# Pectinesterase (LOC100813592), Glycine max

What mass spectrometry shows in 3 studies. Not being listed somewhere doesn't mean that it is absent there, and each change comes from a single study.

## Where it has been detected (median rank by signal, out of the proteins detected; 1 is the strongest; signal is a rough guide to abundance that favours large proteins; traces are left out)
- radicle; rank 810 of 3100 (1 study)
- root; rank 1900 of 5500 (1 study)
- leaf; rank 2300 of 7200 (1 study)

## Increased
- flooding (2 days) vs non-flooded, in wild type [roots including hypocotyl of 4-day-old soybean seedlings, cultivar Enrei]: 2-fold (n=3)